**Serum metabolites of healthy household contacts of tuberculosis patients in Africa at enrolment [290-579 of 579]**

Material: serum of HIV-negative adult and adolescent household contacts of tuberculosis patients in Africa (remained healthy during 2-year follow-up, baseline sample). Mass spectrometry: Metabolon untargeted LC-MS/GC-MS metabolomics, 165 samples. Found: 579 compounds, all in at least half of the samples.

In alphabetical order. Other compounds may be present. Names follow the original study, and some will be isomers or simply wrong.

Homoarginine; Homocitrulline; Homostachydrine (tentative): detected in 160 of 165; Hydantoin-5-propionic acid: detected in 117 of 165; Hydroquinone sulfate: detected in 155 of 165; Hydroxy-CMPF; Hydroxy-CMPF (tentative); Hydroxybutyrylcarnitine (tentative): detected in 159 of 165; Hydroxypyruvic acid: detected in 121 of 165; Hyodeoxycholic acid: detected in 148 of 165; Hypoxanthine; Imidazoleacetic acid: detected in 146 of 165; Imidazolelactic acid; Imidazolepropionic acid: detected in 142 of 165; Indole-3-carboxaldehyde; Indole-3-carboxylic acid: detected in 163 of 165; Indoleacetic acid.
Indoleacetylglutamine: detected in 153 of 165; Indolelactic acid; Indolepropionic acid; Indoxyl sulfate; Inosine; Inositol 1-phosphate: detected in 160 of 165; Isobutyrylcarnitine; Isobutyrylglycine: detected in 162 of 165; Isoleucine; Isoleucylalanine: detected in 136 of 165; Isoleucylaspartic acid: detected in 164 of 165; Isoleucylglutamic acid: detected in 99 of 165; Isoleucylglutamine: detected in 99 of 165; Isoleucylglycine: detected in 163 of 165; Isoleucylisoleucine: detected in 92 of 165; Isoleucylleucine: detected in 135 of 165; Isoleucylphenylalanine: detected in 83 of 165.
Isoleucylserine: detected in 111 of 165; Isoleucylthreonine: detected in 157 of 165; Isoleucylvaline; Isovaleric acid: detected in 154 of 165; Isovalerylcarnitine; Isovalerylglycine: detected in 146 of 165; Kynurenic acid; Kynurenine; Lactic acid; Lathosterol: detected in 129 of 165; Leu-Ser: detected in 146 of 165; Leucine; Leucylalanine; Leucylaspartic acid; Leucylglutamic acid; Leucylglycine; Leucylisoleucine: detected in 110 of 165.
Leucylleucine; Leucylphenylalanine: detected in 126 of 165; Levulinic acid: detected in 131 of 165; Linoleic acid; LPA 20:4; LPC 14:0; LPC 14:0 (tentative): detected in 164 of 165; LPC 15:0 (tentative); LPC 16:0; LPC 16:0 (tentative); LPC 16:1 (tentative); LPC 17:0; LPC 17:0 (tentative); LPC 18:0; LPC 18:0 (tentative); LPC 18:1 (tentative); LPC 18:2.
LPC 18:2 (tentative); LPC 18:3 (tentative); LPC 19:0: detected in 153 of 165; LPC 20:0: detected in 162 of 165; LPC 20:1 (tentative); LPC 20:2 (tentative); LPC 20:3 (tentative); LPC 20:4 (tentative); LPC 20:5 (tentative); LPC 22:5 (tentative); LPC 22:6 (tentative); LPE 16:0; LPE 16:0 (tentative): detected in 162 of 165; LPE 16:1 (tentative): detected in 118 of 165; LPE 18:0; LPE 18:0 (tentative): detected in 164 of 165; LPE 18:1.
LPE 18:1 (tentative); LPE 18:2 (tentative); LPE 20:3 (tentative): detected in 164 of 165; LPE 20:4 (tentative); LPE 20:5 (tentative): detected in 150 of 165; LPE 22:6 (tentative); LPE P-16:0 (tentative); LPE P-18:1 (tentative); LPG 16:0 (tentative): detected in 84 of 165; LPI 16:0 (tentative): detected in 155 of 165; LPI 18:0; LPI 18:1 (tentative): detected in 162 of 165; LPI 18:2 (tentative); LPI 20:4 (tentative); Lys-Leu: detected in 151 of 165; Lysine; Lysylvaline: detected in 106 of 165.
Malic acid; Mannitol: detected in 156 of 165; Mannose; Methionine; Methionine sulfone: detected in 150 of 165; Methyl glucopyranoside: detected in 163 of 165; Methyl indole-3-acetate: detected in 134 of 165; Methylmalonylcarnitine: detected in 164 of 165; Methylnaphthyl sulfate (tentative): detected in 116 of 165; Methylphosphate: detected in 161 of 165; Methylsuccinoylcarnitine: detected in 143 of 165; MG 16:0; MG 18:1; MG 18:2; myo-Inositol; Myristic acid; N-Acetyl-2-aminooctanoic acid.
N-Acetyl-beta-alanine; N-Acetylalanine; N-Acetylarginine: detected in 134 of 165; N-Acetylaspartic acid; N-Acetylaspartylglutamic acid; N-Acetylcarnosine; N-Acetylglutamic acid; N-Acetylglutamine; N-Acetylglycine; N-Acetylhistidine; N-Acetylisoleucine; N-Acetylleucine; N-Acetylmethionine; N-Acetylneuraminic acid: detected in 157 of 165; N-Acetylphenylalanine; N-Acetylputrescine; N-Acetylserine: detected in 152 of 165.
N-Acetylthreonine; N-Acetyltryptophan: detected in 160 of 165; N-Acetyltyrosine; N-Acetylvaline; N-delta-Acetylornithine; N-Formylmethionine; N-Methylproline; N-Palmitoyl glycine: detected in 162 of 165; N-Stearoyltaurine: detected in 83 of 165; N1-Methyl-2-pyridone-5-carboxamide; N2,N2-Dimethylguanosine; N2-Acetyllysine: detected in 164 of 165; N2-Methylguanosine: detected in 135 of 165; N4-Acetylcytidine: detected in 153 of 165; N6,N6,N6-Trimethyllysine; N6-Acetyllysine; N6-Carbamoylthreonyladenosine.
Nicotinamide; Nonadecanoic acid; o-Cresol sulfate: detected in 163 of 165; O-Methylcatechol sulfate; O-Sulfotyrosine; Octadecanedioic acid: detected in 160 of 165; Oleic acid; Oleoyl ethanolamide; Ornithine; p-Cresol sulfate; Palmitic acid; Palmitoleic acid; Palmitoyl ethanolamide; Pantothenic acid; Paraxanthine: detected in 158 of 165; Pentadecanoic acid: detected in 143 of 165; Phe-Ala: detected in 148 of 165.
Phe-Gly: detected in 163 of 165; Phenol sulfate; Phenylacetic acid: detected in 163 of 165; Phenylacetylglutamine; Phenylalanine; Phenylalanylarginine: detected in 130 of 165; Phenylalanylaspartic acid: detected in 163 of 165; Phenylalanylglutamic acid: detected in 161 of 165; Phenylalanylleucine; Phenylalanylphenylalanine; Phenylalanylserine; Phenylalanyltryptophan; Phenylalanylvaline; Phenylcarnitine (tentative): detected in 157 of 165; Phenyllactic acid; Phosphate; Pipecolic acid.
Piperine: detected in 126 of 165; Pregnane steroid monosulfate (tentative); Pregnanediol-3-glucuronide: detected in 150 of 165; Pregnenediol disulfate (tentative); Pregnenolone sulfate: detected in 157 of 165; Pro-Hyp-Pro; Proline; Prolylglycine; Prolylphenylalanine: detected in 134 of 165; Propionylglycine; Propylene glycol; Pseudouridine; Pyroglutamic acid; Pyroglutamine (tentative); Pyroglutamylglutamine; Pyroglutamylglycine; Pyroglutamylisoleucine.
Pyroglutamylphenylalanine (tentative); Pyroglutamylproline (tentative); Pyroglutamylvaline; Pyruvic acid; Quinic acid: detected in 119 of 165; Ribitol: detected in 157 of 165; Riboflavin: detected in 151 of 165; Ribose; Ribulose: detected in 130 of 165; S-Adenosylhomocysteine; S-Methylcysteine; Saccharin: detected in 113 of 165; Salicylic acid: detected in 163 of 165; Salicyluric acid: detected in 118 of 165; Sarcosine: detected in 124 of 165; scyllo-Inositol: detected in 161 of 165; Sebacic acid: detected in 162 of 165.
Serine; Serotonin; Serylalanine; Serylleucine; Serylthyrosine; SM 18:1;O2/18:0: detected in 159 of 165; SM with a 16:0 acyl chain; Sorbitol: detected in 160 of 165; Sphinganine; Sphingosine; Sphingosine 1-phosphate; Stachydrine; Stearic acid; Stearidonic acid: detected in 164 of 165; Succinic acid; Succinylcarnitine; Sulfate (tentative).
Tartaric acid: detected in 134 of 165; Tartronic acid; Taurine; Taurochenodeoxycholic acid: detected in 155 of 165; Taurocholenate sulfate; Taurocholic acid: detected in 125 of 165; Taurodeoxycholic acid: detected in 111 of 165; Taurolithocholic acid 3-sulfate: detected in 158 of 165; Tetradecanedioic acid; Theobromine; Theophylline: detected in 161 of 165; Thioproline; Threitol: detected in 163 of 165; Threonic acid; Threonine; Threonylleucine: detected in 155 of 165; Threonylphenylalanine.
Thromboxane B2: detected in 127 of 165; Thymol sulfate: detected in 158 of 165; Thyroxine; Tiglylglycine: detected in 159 of 165; trans-4-Hydroxyproline; Trigonelline; Tryptophan; Tryptophan betaine; Tryptophylglutamic acid; Tryptophylglycine: detected in 142 of 165; Tryptophylphenylalanine: detected in 121 of 165; Tyrosine; Tyrosylglutamic acid; Tyrosylglutamine: detected in 154 of 165; Tyrosylglycine: detected in 149 of 165; Tyrosylleucine: detected in 111 of 165; Uracil.
Urea; Uric acid; Uridine; Urobilin: detected in 131 of 165; Urocanic acid; Ursodeoxycholic acid: detected in 144 of 165; Valine; Valylarginine: detected in 155 of 165; Valylglycine: detected in 159 of 165; Valylleucine; Valylthreonine: detected in 117 of 165; Vanillylmandelic acid: detected in 157 of 165; Xanthine; Xanthosine; Xanthurenic acid: detected in 144 of 165; Xylitol: detected in 144 of 165; Xylonic acid: detected in 157 of 165.
Xylose: detected in 142 of 165.